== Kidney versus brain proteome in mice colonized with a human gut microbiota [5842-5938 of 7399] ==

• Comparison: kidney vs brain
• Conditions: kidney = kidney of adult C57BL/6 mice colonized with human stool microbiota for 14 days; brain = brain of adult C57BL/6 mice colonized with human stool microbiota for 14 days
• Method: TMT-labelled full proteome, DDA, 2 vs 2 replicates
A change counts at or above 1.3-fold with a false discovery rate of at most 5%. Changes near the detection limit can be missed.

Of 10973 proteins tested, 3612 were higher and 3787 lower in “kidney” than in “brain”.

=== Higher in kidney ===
{"symbol": "Rpusd4", "accession": "Q9CWX4", "description": "Pseudouridylate synthase RPUSD4, mitochondrial", "fold": "1.5-fold", "same_direction_in": "2/2", "q": 0.0007}
{"symbol": "Itgb3", "accession": "O54890", "description": "Integrin beta-3", "fold": "1.5-fold", "same_direction_in": "2/2", "q": 0.0007}
{"symbol": "Aadac", "accession": "Q99PG0", "description": "Arylacetamide deacetylase", "fold": "1.5-fold", "same_direction_in": "2/2", "q": 0.01}
{"symbol": "Gm55359", "accession": "A0A2I3BQS8", "description": "Complex1_LYR_dom domain-containing protein", "fold": "1.5-fold", "same_direction_in": "2/2", "q": 0.0007}
{"symbol": "Dgat1", "accession": "Q9Z2A7", "description": "Diacylglycerol O-acyltransferase 1", "fold": "1.5-fold", "same_direction_in": "2/2", "q": 0.0007}
{"symbol": "Heatr6", "accession": "Q6P1G0", "description": "HEAT repeat-containing protein 6", "fold": "1.5-fold", "same_direction_in": "2/2", "q": 0.0007}
{"symbol": "Samd4a", "accession": "Q8CBY1", "description": "Protein Smaug homolog 1", "fold": "1.5-fold", "same_direction_in": "2/2", "q": 0.0008}
{"symbol": "Marchf6", "accession": "Q6ZQ89", "description": "E3 ubiquitin-protein ligase MARCHF6", "fold": "1.5-fold", "same_direction_in": "2/2", "q": 0.001}
{"symbol": "Ndufa13", "accession": "Q9ERS2", "description": "NADH dehydrogenase [ubiquinone] 1 alpha subcomplex subunit 13", "fold": "1.5-fold", "same_direction_in": "2/2", "q": 0.0007}
{"symbol": "Imp3", "accession": "Q921Y2", "description": "U3 small nucleolar ribonucleoprotein protein IMP3", "fold": "1.5-fold", "same_direction_in": "2/2", "q": 0.0007}
{"symbol": "Msrb2", "accession": "Q78J03", "description": "Methionine-R-sulfoxide reductase B2, mitochondrial", "fold": "1.5-fold", "same_direction_in": "2/2", "q": 0.0007}
{"symbol": "Nab1", "accession": "Q61122", "description": "NGFI-A-binding protein 1", "fold": "1.5-fold", "same_direction_in": "2/2", "q": 0.0007}
{"symbol": "Cox6a1", "accession": "P43024", "description": "Cytochrome c oxidase subunit 6A1, mitochondrial", "fold": "1.5-fold", "same_direction_in": "2/2", "q": 0.0007}
{"symbol": "Reep3", "accession": "Q99KK1", "description": "Receptor expression-enhancing protein 3", "fold": "1.5-fold", "same_direction_in": "2/2", "q": 0.001}
{"symbol": "Abraxas1", "accession": "Q8BPZ8", "description": "BRCA1-A complex subunit Abraxas 1", "fold": "1.5-fold", "same_direction_in": "2/2", "q": 0.004}
{"symbol": "Rchy1", "accession": "Q9CR50", "description": "RING finger and CHY zinc finger domain-containing protein 1", "fold": "1.5-fold", "same_direction_in": "2/2", "q": 0.002}
{"symbol": "Dbi", "accession": "P31786", "description": "Acyl-CoA-binding protein", "fold": "1.5-fold", "same_direction_in": "2/2", "q": 0.002}
{"symbol": "Rnf185", "accession": "Q91YT2", "description": "E3 ubiquitin-protein ligase RNF185", "fold": "1.5-fold", "same_direction_in": "2/2", "q": 0.001}
{"symbol": "Gorasp1", "accession": "Q91X51", "description": "Golgi reassembly-stacking protein 1", "fold": "1.5-fold", "same_direction_in": "2/2", "q": 0.0007}
{"symbol": "Noc2l", "accession": "Q9WV70", "description": "Nucleolar complex protein 2 homolog", "fold": "1.5-fold", "same_direction_in": "2/2", "q": 0.0007}
{"symbol": "Q922C1", "accession": "Q922C1", "description": "Uncharacterized protein C19orf44 homolog", "fold": "1.5-fold", "same_direction_in": "2/2", "q": 0.0007}
{"symbol": "Znf654", "accession": "Q9DAU9", "description": "Zinc finger protein 654", "fold": "1.5-fold", "same_direction_in": "2/2", "q": 0.001}
{"symbol": "Ndufa2", "accession": "Q9CQ75", "description": "NADH dehydrogenase [ubiquinone] 1 alpha subcomplex subunit 2", "fold": "1.5-fold", "same_direction_in": "2/2", "q": 0.0007}
{"symbol": "Heatr3", "accession": "Q8BQM4", "description": "HEAT repeat-containing protein 3", "fold": "1.5-fold", "same_direction_in": "2/2", "q": 0.001}
{"symbol": "Fyb1", "accession": "O35601", "description": "FYN-binding protein 1", "fold": "1.5-fold", "same_direction_in": "2/2", "q": 0.0007}
{"symbol": "Ube2s", "accession": "Q921J4", "description": "Ubiquitin-conjugating enzyme E2 S", "fold": "1.5-fold", "same_direction_in": "2/2", "q": 0.001}
{"symbol": "Gldc", "accession": "Q91W43", "description": "Glycine dehydrogenase (decarboxylating), mitochondrial", "fold": "1.5-fold", "same_direction_in": "2/2", "q": 0.0009}
{"symbol": "Fermt2", "accession": "Q8CIB5", "description": "Fermitin family homolog 2", "fold": "1.5-fold", "same_direction_in": "2/2", "q": 0.0007}
{"symbol": "Plek", "accession": "Q9JHK5", "description": "Pleckstrin", "fold": "1.5-fold", "same_direction_in": "2/2", "q": 0.001}
{"symbol": "Wdr4", "accession": "Q9EP82", "description": "tRNA (guanine-N(7)-)-methyltransferase non-catalytic subunit WDR4", "fold": "1.5-fold", "same_direction_in": "2/2", "q": 0.02}
{"symbol": "Rps29", "accession": "P62274", "description": "Small ribosomal subunit protein uS14", "fold": "1.5-fold", "same_direction_in": "2/2", "q": 0.0007}
{"symbol": "Txlng", "accession": "Q8BHN1", "description": "Gamma-taxilin", "fold": "1.5-fold", "same_direction_in": "2/2", "q": 0.0007}
{"symbol": "Lipc", "accession": "P27656", "description": "Hepatic triacylglycerol lipase", "fold": "1.5-fold", "same_direction_in": "2/2", "q": 0.0009}
{"symbol": "Pigl", "accession": "Q5SX19", "description": "N-acetylglucosaminyl-phosphatidylinositol de-N-acetylase", "fold": "1.5-fold", "same_direction_in": "2/2", "q": 0.0009}
{"symbol": "Rpl35", "accession": "Q6ZWV7", "description": "Large ribosomal subunit protein uL29", "fold": "1.5-fold", "same_direction_in": "2/2", "q": 0.0007}
{"symbol": "Cdk4", "accession": "P30285", "description": "Cyclin-dependent kinase 4", "fold": "1.5-fold", "same_direction_in": "2/2", "q": 0.0007}
{"symbol": "Tmem260", "accession": "Q8BMD6", "description": "Protein O-mannosyl-transferase TMEM260", "fold": "1.5-fold", "same_direction_in": "2/2", "q": 0.0007}
{"symbol": "FAM120A", "accession": "Q6A0A9", "description": "Constitutive coactivator of PPAR-gamma-like protein 1", "fold": "1.5-fold", "same_direction_in": "2/2", "q": 0.0007}
{"symbol": "Pmm2", "accession": "Q9Z2M7", "description": "Phosphomannomutase 2", "fold": "1.5-fold", "same_direction_in": "2/2", "q": 0.0007}
{"symbol": "Cog2", "accession": "Q921L5", "description": "Conserved oligomeric Golgi complex subunit 2", "fold": "1.5-fold", "same_direction_in": "2/2", "q": 0.0007}
{"symbol": "Pard3", "accession": "Q99NH2", "description": "Partitioning defective 3 homolog", "fold": "1.5-fold", "same_direction_in": "2/2", "q": 0.0007}
{"symbol": "Zfand6", "accession": "Q9DCH6", "description": "AN1-type zinc finger protein 6", "fold": "1.5-fold", "same_direction_in": "2/2", "q": 0.0007}
{"symbol": "Lgr4", "accession": "A2ARI4", "description": "Leucine-rich repeat-containing G-protein coupled receptor 4", "fold": "1.5-fold", "same_direction_in": "2/2", "q": 0.001}
{"symbol": "Lin9", "accession": "Q8C735", "description": "Protein lin-9 homolog", "fold": "1.5-fold", "same_direction_in": "2/2", "q": 0.0008}
{"symbol": "Ctsb", "accession": "P10605", "description": "Cathepsin B", "fold": "1.5-fold", "same_direction_in": "2/2", "q": 0.0007}
{"symbol": "Ss18", "accession": "Q62280", "description": "Protein SSXT", "fold": "1.5-fold", "same_direction_in": "2/2", "q": 0.0009}
{"symbol": "Rnf114", "accession": "Q9ET26", "description": "E3 ubiquitin-protein ligase RNF114", "fold": "1.5-fold", "same_direction_in": "2/2", "q": 0.0007}
{"symbol": "Dmac2", "accession": "Q9D7K5", "description": "Distal membrane-arm assembly complex protein 2", "fold": "1.5-fold", "same_direction_in": "2/2", "q": 0.0008}
{"symbol": "Gimap8", "accession": "Q75N62", "description": "GTPase IMAP family member 8", "fold": "1.5-fold", "same_direction_in": "2/2", "q": 0.0008}

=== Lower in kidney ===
{"symbol": "Helz", "accession": "Q6DFV5", "protein": "Probable helicase with zinc finger domain", "fold": "1.6-fold", "same_direction_in": "2/2", "q": 0.0004}
{"symbol": "Frmd6", "accession": "Q8C0V9", "protein": "FERM domain-containing protein 6", "fold": "1.6-fold", "same_direction_in": "2/2", "q": 0.0004}
{"symbol": "Tsn", "accession": "Q62348", "protein": "Translin", "fold": "1.6-fold", "same_direction_in": "2/2", "q": 0.0004}
{"symbol": "Eif4enif1", "accession": "Q9EST3", "protein": "Eukaryotic translation initiation factor 4E transporter", "fold": "1.6-fold", "same_direction_in": "2/2", "q": 0.0004}
{"symbol": "Cd55", "accession": "Q61475", "protein": "Complement decay-accelerating factor, GPI-anchored", "fold": "1.6-fold", "same_direction_in": "2/2", "q": 0.0009}
{"symbol": "Adgrl2", "accession": "Q8JZZ7", "protein": "Adhesion G protein-coupled receptor L2", "fold": "1.6-fold", "same_direction_in": "2/2", "q": 0.0004}
{"symbol": "Clec16a", "accession": "Q80U30", "protein": "Protein CLEC16A", "fold": "1.6-fold", "same_direction_in": "2/2", "q": 0.0004}
{"symbol": "Pfdn6", "accession": "Q03958", "protein": "Prefoldin subunit 6", "fold": "1.6-fold", "same_direction_in": "2/2", "q": 0.0004}
{"symbol": "Fam151b", "accession": "D3YUE4", "protein": "Protein FAM151B", "fold": "1.6-fold", "same_direction_in": "2/2", "q": 0.02}
{"symbol": "Fzr1", "accession": "Q9R1K5", "protein": "Fizzy-related protein homolog", "fold": "1.6-fold", "same_direction_in": "2/2", "q": 0.0008}
{"symbol": "Usp12", "accession": "Q9D9M2", "protein": "Ubiquitin carboxyl-terminal hydrolase 12", "fold": "1.6-fold", "same_direction_in": "2/2", "q": 0.0006}
{"symbol": "Retreg2", "accession": "Q6NS82", "protein": "Reticulophagy regulator 2", "fold": "1.6-fold", "same_direction_in": "2/2", "q": 0.0004}
{"symbol": "Hdgfl2", "accession": "Q3UMU9", "protein": "Hepatoma-derived growth factor-related protein 2", "fold": "1.6-fold", "same_direction_in": "2/2", "q": 0.0004}
{"symbol": "Hsd3b7", "accession": "Q9EQC1", "protein": "3 beta-hydroxysteroid dehydrogenase type 7", "fold": "1.6-fold", "same_direction_in": "2/2", "q": 0.0004}
{"symbol": "Ipo4", "accession": "Q8VI75", "protein": "Importin-4", "fold": "1.6-fold", "same_direction_in": "2/2", "q": 0.0004}
{"symbol": "Smg5", "accession": "Q6ZPY2", "protein": "Nonsense-mediated mRNA decay factor SMG5", "fold": "1.6-fold", "same_direction_in": "2/2", "q": 0.0004}
{"symbol": "Ccny", "accession": "Q8BGU5", "protein": "Cyclin-Y", "fold": "1.6-fold", "same_direction_in": "2/2", "q": 0.0004}
{"symbol": "Pdcd2", "accession": "P46718", "protein": "Programmed cell death protein 2", "fold": "1.6-fold", "same_direction_in": "2/2", "q": 0.0004}
{"symbol": "Stn1", "accession": "Q8K2X3", "protein": "CST complex subunit STN1", "fold": "1.6-fold", "same_direction_in": "2/2", "q": 0.0006}
{"symbol": "Mtfp1", "accession": "Q9CRB8", "protein": "Mitochondrial fission process protein 1", "fold": "1.6-fold", "same_direction_in": "2/2", "q": 0.0004}
{"symbol": "Hlcs", "accession": "Q920N2", "protein": "Biotin--protein ligase", "fold": "1.6-fold", "same_direction_in": "2/2", "q": 0.0004}
{"symbol": "Mef2a", "accession": "Q60929", "protein": "Myocyte-specific enhancer factor 2A", "fold": "1.6-fold", "same_direction_in": "2/2", "q": 0.0004}
{"symbol": "Vipas39", "accession": "Q8BGQ1", "protein": "Spermatogenesis-defective protein 39 homolog", "fold": "1.6-fold", "same_direction_in": "2/2", "q": 0.0004}
{"symbol": "Slc25a29", "accession": "Q8BL03", "protein": "Mitochondrial basic amino acids transporter", "fold": "1.6-fold", "same_direction_in": "2/2", "q": 0.0004}
{"symbol": "Herc1", "accession": "E9PZP8", "protein": "HECT and RLD domain-containing E3 ubiquitin protein ligase family member 1", "fold": "1.6-fold", "same_direction_in": "2/2", "q": 0.0004}
{"symbol": "Ptp4a2", "accession": "O70274", "protein": "Protein tyrosine phosphatase type IVA 2", "fold": "1.6-fold", "same_direction_in": "2/2", "q": 0.0007}
{"symbol": "Vps45", "accession": "P97390", "protein": "Vacuolar protein sorting-associated protein 45", "fold": "1.6-fold", "same_direction_in": "2/2", "q": 0.0004}
{"symbol": "Fam217b", "accession": "A2AJW5", "protein": "Family with sequence similarity 217, member B", "fold": "1.6-fold", "same_direction_in": "2/2", "q": 0.0004}
{"symbol": "Fem1c", "accession": "Q8CEF1", "protein": "Protein fem-1 homolog C", "fold": "1.6-fold", "same_direction_in": "2/2", "q": 0.0004}
{"symbol": "Rnd1", "accession": "Q8BLR7", "protein": "Rho-related GTP-binding protein Rho6", "fold": "1.6-fold", "same_direction_in": "2/2", "q": 0.002}
{"symbol": "Plekha5", "accession": "E9Q6H8", "protein": "Pleckstrin homology domain-containing, family A member 5", "fold": "1.6-fold", "same_direction_in": "2/2", "q": 0.0004}
{"symbol": "Atp6v1b2", "accession": "P62814", "protein": "V-type proton ATPase subunit B, brain isoform", "fold": "1.6-fold", "same_direction_in": "2/2", "q": 0.0004}
{"symbol": "Hnrnph2", "accession": "P70333", "protein": "Heterogeneous nuclear ribonucleoprotein H2", "fold": "1.6-fold", "same_direction_in": "2/2", "q": 0.0004}
{"symbol": "Atg7", "accession": "Q9D906", "protein": "Ubiquitin-like modifier-activating enzyme ATG7", "fold": "1.6-fold", "same_direction_in": "2/2", "q": 0.0004}
{"symbol": "Mta1", "accession": "Q8K4B0", "protein": "Metastasis-associated protein MTA1", "fold": "1.6-fold", "same_direction_in": "2/2", "q": 0.0004}
{"symbol": "Cpsf7", "accession": "Q8BTV2", "protein": "Cleavage and polyadenylation specificity factor subunit 7", "fold": "1.6-fold", "same_direction_in": "2/2", "q": 0.0004}
{"symbol": "Tbp", "accession": "P29037", "protein": "TATA-box-binding protein", "fold": "1.6-fold", "same_direction_in": "2/2", "q": 0.0004}
{"symbol": "Vps33a", "accession": "Q9D2N9", "protein": "Vacuolar protein sorting-associated protein 33A", "fold": "1.6-fold", "same_direction_in": "2/2", "q": 0.0004}
{"symbol": "Rfx3", "accession": "P48381", "protein": "Transcription factor RFX3", "fold": "1.6-fold", "same_direction_in": "2/2", "q": 0.0004}
{"symbol": "Erbb4", "accession": "Q61527", "protein": "Receptor tyrosine-protein kinase erbB-4", "fold": "1.6-fold", "same_direction_in": "2/2", "q": 0.0004}
{"symbol": "Emsy", "accession": "Q8BMB0", "protein": "BRCA2-interacting transcriptional repressor EMSY", "fold": "1.6-fold", "same_direction_in": "2/2", "q": 0.0004}
{"symbol": "Lsm14b", "accession": "Q8CGC4", "protein": "Protein LSM14 homolog B", "fold": "1.6-fold", "same_direction_in": "2/2", "q": 0.0004}
{"symbol": "Golga7", "accession": "Q91W53", "protein": "Golgin subfamily A member 7", "fold": "1.6-fold", "same_direction_in": "2/2", "q": 0.0004}
{"symbol": "Nmnat2", "accession": "Q8BNJ3", "protein": "Nicotinamide/nicotinic acid mononucleotide adenylyltransferase 2", "fold": "1.6-fold", "same_direction_in": "2/2", "q": 0.0004}
{"symbol": "Znf628", "accession": "Q8CJ78", "protein": "Zinc finger protein 628", "fold": "1.6-fold", "same_direction_in": "2/2", "q": 0.02}
{"symbol": "Rbmx", "accession": "Q9WV02", "protein": "RNA-binding motif protein, X chromosome", "fold": "1.6-fold", "same_direction_in": "2/2", "q": 0.0006}
{"symbol": "Ube3b", "accession": "Q9ES34", "protein": "Ubiquitin-protein ligase E3B", "fold": "1.6-fold", "same_direction_in": "2/2", "q": 0.0004}
{"symbol": "Sh3pxd2b", "accession": "A2AAY5", "protein": "SH3 and PX domain-containing protein 2B", "fold": "1.6-fold", "same_direction_in": "2/2", "q": 0.0004}